Bacillus subtilis yflH – Uncharacterized protein YflH [O34306]

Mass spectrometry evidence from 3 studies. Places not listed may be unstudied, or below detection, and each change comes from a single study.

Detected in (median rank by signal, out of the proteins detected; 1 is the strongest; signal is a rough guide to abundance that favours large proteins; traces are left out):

* pellicle biofilm | no. 1200 of 2500 (1 study)

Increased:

* 3% ethanol (60 min) vs untreated [Bacillus subtilis PY79 wild-type cells]: quantified only in WT ethanol (n=3)
* 3% ethanol (60 min) vs untreated, in rsbRA/rsbS stop-codon strain [Bacillus subtilis PY79 cells with stop codons in rsbRA and rsbS and deletion of other stressosome components]: quantified only in Stop ethanol (n=3)
* 15 min at 54 °C vs before heat shock, wild type [Bacillus subtilis cultures grown in LB medium at 37 °C]: quantified only in WT 15 min (n=3)
* 30 min at 54 °C vs before heat shock, wild type [Bacillus subtilis cultures grown in LB medium at 37 °C]: quantified only in WT 30 min (n=3)
* 60 min at 54 °C vs before heat shock, wild type [Bacillus subtilis cultures grown in LB medium at 37 °C]: quantified only in WT 60 min (n=3)
* transition phase vs late exponential phase, (p)ppGpp0 mutant [Bacillus subtilis 168 cells grown in LB]: quantified only in ppGpp0 transition (n=4)

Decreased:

* 20 h vs 8 h of biofilm growth [pellicle biofilm of Bacillus subtilis NCIB 3610]: quantified only in 8 h (n=3)